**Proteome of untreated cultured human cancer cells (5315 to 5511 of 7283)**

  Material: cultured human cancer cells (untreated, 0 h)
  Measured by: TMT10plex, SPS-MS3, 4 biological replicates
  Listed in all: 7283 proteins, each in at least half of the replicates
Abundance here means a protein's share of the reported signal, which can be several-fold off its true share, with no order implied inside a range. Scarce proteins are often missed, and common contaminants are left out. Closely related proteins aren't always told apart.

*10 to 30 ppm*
N(4)-(beta-N-acetylglucosaminyl)-L-asparaginase (AGA); Microtubule organization protein AKNA (AKNA); Amyloid beta precursor protein binding family B member 2 (APBB2); Serine/threonine-protein kinase A-Raf (ARAF); UPF0688 protein C1orf174 (C1orf174); CBY1-interacting BAR domain-containing protein 1 (CIBAR1); H(+)/Cl(-) exchange transporter 7 (CLCN7); DDB1- and CUL4-associated factor 10 (DCAF10); Eukaryotic translation initiation factor 1b (EIF1B); Endoplasmic reticulum membrane protein complex subunit 7 (EMC7); Fibrosin-1-like protein (FBRSL1); N-acetylgalactosamine-6-sulfatase (GALNS); Ganglioside GM2 activator (GM2A); Junction-mediating and -regulatory protein (JMY); Low density lipoprotein receptor adapter protein 1 (LDLRAP1); Dolichyl-diphosphooligosaccharide--protein glycosyltransferase subunit MAGT1 (MAGT1); Alpha-N-acetylgalactosaminidase (NAGA).
Programmed cell death protein 4 (PDCD4); DNA-directed primase/polymerase protein (PRIMPOL); cAMP-dependent protein kinase type I-beta regulatory subunit (PRKAR1B); Roquin-2 (RC3H2); Radical S-adenosyl methionine domain-containing protein 1, mitochondrial (RSAD1); SH3 domain-binding protein 4 (SH3BP4); Telomerase-binding protein EST1A (SMG6); Smoothelin (SMTN); Transcription elongation factor A protein 2 (TCEA2); V-type proton ATPase 116 kDa subunit a 3 (TCIRG1); Transmembrane protein 87A (TMEM87A); UDP-glucuronic acid decarboxylase 1 (UXS1).

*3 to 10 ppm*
Peroxisomal acyl-coenzyme A oxidase 3 (ACOX3); 1-acyl-sn-glycerol-3-phosphate acyltransferase alpha (AGPAT1); N-acetylglucosamine-6-phosphate deacetylase (AMDHD2); Ankyrin repeat domain-containing protein 16 (ANKRD16); Ankyrin repeat domain-containing protein 27 (ANKRD27); Anthrax toxin receptor 2 (ANTXR2); AP-1 complex subunit gamma-like 2 (AP1G2); AP-4 complex subunit mu-1 (AP4M1); MICOS complex subunit MIC26 (APOO); Rho GTPase-activating protein 32 (ARHGAP32); Protein ARK2N (ARK2N); Ankyrin repeat and SOCS box protein 1 (ASB1); ATPase family AAA domain-containing protein 5 (ATAD5); Autophagy-related protein 13 (ATG13); Plasma membrane calcium-transporting ATPase 4 (ATP2B4); ATR-interacting protein (ATRIP); 5-azacytidine-induced protein 2 (AZI2); Beta-1,4-galactosyltransferase 1 (B4GALT1); Serine/threonine-protein kinase B-raf (BRAF); UPF0547 protein C16orf87 (C16orf87); Uncharacterized protein C1orf122 (C1orf122); Coiled-coil domain-containing protein 28B (CCDC28B); CCN family member 1 (CCN1); Membrane cofactor protein (CD46); Cyclin-dependent kinase 9 (CDK9); Centromere protein X (CENPX).
Centrosomal protein of 57 kDa (CEP57); Probable cytosolic iron-sulfur protein assembly protein CIAO1 (CIAO1); Corepressor interacting with RBPJ 1 (CIR1); Clusterin-associated protein 1 (CLUAP1); Death domain-containing protein CRADD (CRADD); Protein cereblon (CRBN); Cytoplasmic FMR1-interacting protein 2 (CYFIP2); Dapper homolog 3 (DACT3); DENN domain-containing protein 5B (DENND5B); Derlin-1 (DERL1); Homeobox protein DLX-6 (DLX6); DnaJ homolog subfamily B member 2 (DNAJB2); Zinc finger protein ubi-d4 (DPF2); Diphthine methyl ester synthase (DPH5); Protein Dr1 (DR1); EGF domain-specific O-linked N-acetylglucosamine transferase (EOGT); Glutamate-rich protein 1 (ERICH1); Acyl-CoA (8-3)-desaturase (FADS1); Oxaloacetate tautomerase FAHD2A, mitochondrial (FAHD2A/FAHD2B); Soluble lamin-associated protein of 75 kDa (FAM169A); Protein FAM171A2 (FAM171A2); Protein FAM53C (FAM53C); F-box only protein 3 (FBXO3); Protein FMC1 homolog (FMC1); Focadhesin (FOCAD); Folylpolyglutamate synthase, mitochondrial (FPGS).
Glycine cleavage system H protein, mitochondrial (GCSH); Flap endonuclease GEN homolog 1 (GEN1); General transcription factor IIH subunit 2-like protein (GTF2H2C/GTF2H2); ATP synthase peripheral stalk subunit OSCP, mitochondrial (H7C0C1); CRAL-TRIO domain-containing protein (H7C417); HAUS augmin-like complex subunit 5 (HAUS5); HLA class I histocompatibility antigen, B alpha chain (HLA-B); Homeobox protein Hox-B6 (HOXB6); L-fucose dehydrogenase (HSD17B14); Interferon-related developmental regulator 2 (IFRD2); Inhibitor of nuclear factor kappa-B kinase subunit beta (IKBKB); Inositol monophosphatase 2 (IMPA2); Inhibitor of growth protein 1 (ING1); IQ motif and SEC7 domain-containing protein 2 (IQSEC2); Protein Jumonji (JARID2); Kinesin-like protein KIF13A (KIF13A); Kelch domain-containing protein 2 (KLHDC2); Kelch-like protein 11 (KLHL11); Leucine-rich repeat protein 1 (LRR1); Leucine-rich repeat flightless-interacting protein 2 (LRRFIP2); LYR motif-containing protein 1 (LYRM1); LYR motif-containing protein 2 (LYRM2); Melanoma-associated antigen H1 (MAGEH1); Mitochondrial antiviral-signaling protein (MAVS); Metallo-beta-lactamase domain-containing protein 1 (MBLAC1); Membrane-bound acylglycerophosphatidylinositol O-acyltransferase MBOAT7 (MBOAT7).
Mediator of RNA polymerase II transcription subunit 13 (MED13); Mediator of RNA polymerase II transcription subunit 7 (MED7); Homeobox protein Meis2 (MEIS2); Ribosome assembly protein METTL17, mitochondrial (METTL17); RNA-binding protein MEX3B (MEX3B); Glutathione S-transferase 3, mitochondrial (MGST3); Mid1-interacting protein 1 (MID1IP1); Mesoderm induction early response protein 3 (MIER3); MOB kinase activator 3A (MOB3A); Small ribosomal subunit protein uS14m (MRPS14); Small ribosomal subunit protein uS3m (MRPS24); Unconventional myosin-Va (MYO5A); N-alpha-acetyltransferase 40 (NAA40); Nucleus accumbens-associated protein 2 (NACC2); NAD kinase (NADK); Protein arginine methyltransferase NDUFAF7, mitochondrial (NDUFAF7); NFATC2-interacting protein (NFATC2IP); NF-kappa-B-activating protein (NKAP); Nucleoside diphosphate kinase homolog 7 (NME7); Oxidized purine nucleoside triphosphate hydrolase (NUDT1); Acyl-coenzyme A diphosphatase NUDT19 (NUDT19); OTU domain-containing protein 5 (OTUD5); Esterase OVCA2 (OVCA2); Peroxisomal ATPase PEX1 (PEX1); Peroxisomal membrane protein PEX16 (PEX16); GPI-anchor transamidase component PIGS (PIGS).
cAMP-dependent protein kinase type II-beta regulatory subunit (PRKAR2B); Protein arginine N-methyltransferase 9 (PRMT9); Proline-rich protein 5 (PRR5); Prostaglandin reductase 3 (PTGR3); Phosphatidylglycerophosphatase and protein-tyrosine phosphatase 1 (PTPMT1); Poliovirus receptor (PVR); Ras-related protein Rab-3D (RAB3D); RalA-binding protein 1 (RALBP1); Ras-related protein Rap-2c (RAP2C); Ras association domain-containing protein 7 (RASSF7); Putative ribosome-binding factor A, mitochondrial (RBFA); DNA-binding protein RFX7 (RFX7); Rho-related GTP-binding protein RhoQ (RHOQ); Chaperone Ric-8B (RIC8B); RNA ligase 1 (RLIG1); 2-5A-dependent ribonuclease (RNASEL); E3 ubiquitin-protein ligase RNF4 (RNF4); Lysine-specific demethylase 9 (RSBN1); Reticulon-3 (RTN3); Ribitol-5-phosphate xylosyltransferase 1 (RXYLT1); RING1 and YY1-binding protein (RYBP); Protein SHQ1 homolog (SHQ1); Serine/threonine-protein kinase SIK3 (SIK3); Mitochondrial thiamine pyrophosphate carrier (SLC25A19); Guanine nucleotide exchange protein SMCR8 (SMCR8); Spartin (SPART).
Protein spire homolog 1 (SPIRE1); Sterol regulatory element-binding protein 2 (SREBF2); Protein SREK1IP1 (SREK1IP1); Protein SSXT (SS18); Serine/threonine-protein kinase 38 (STK38); Formylglycine-generating enzyme (SUMF1); AP-4 complex accessory subunit Tepsin (TEPSIN); Mitochondrial import inner membrane translocase subunit Tim8 A (TIMM8A); Transmembrane protein 106B (TMEM106B); Transmembrane protein 160 (TMEM160); Transmembrane protein 181 (TMEM181); Transmembrane protein 237 (TMEM237); Proton-transporting V-type ATPase complex assembly regulator TMEM9 (TMEM9); Target of Myb1 membrane trafficking protein (TOM1); Mitochondrial import receptor subunit TOM7 homolog (TOMM7); Trafficking protein particle complex subunit 2 (TRAPPC2/TRAPPC2B); Trafficking protein particle complex subunit 2-like protein (TRAPPC2L); Trafficking protein particle complex subunit 9 (TRAPPC9); E3 ubiquitin-protein ligase TRIM11 (TRIM11); tRNA-splicing endonuclease subunit Sen2 (TSEN2); Tetratricopeptide repeat protein 21B (TTC21B); Tetratricopeptide repeat protein 38 (TTC38); Ubiquitin-conjugating enzyme E2 J2 (UBE2J2); Vesicle-associated membrane protein 7 (VAMP7); Vacuolar ATPase assembly protein VMA22 (VMA22); WASH complex subunit 5 (WASHC5).
WD repeat domain phosphoinositide-interacting protein 4 (WDR45); NEDD4-like E3 ubiquitin-protein ligase WWP1 (WWP1); E3 SUMO-protein ligase ZBED1 (ZBED1); Zinc finger CCCH domain-containing protein 8 (ZC3H8); Zinc fingers and homeoboxes protein 1 (ZHX1); Zinc finger protein 184 (ZNF184); Zinc finger protein 467 (ZNF467); Zinc finger protein 641 (ZNF641); Zinc finger protein 655 (ZNF655); Zinc finger protein 664 (ZNF664); Zinc finger protein 808 (ZNF808); U2 small nuclear ribonucleoprotein auxiliary factor 35 kDa subunit-related protein 2 (ZRSR2/ZRSR2P1).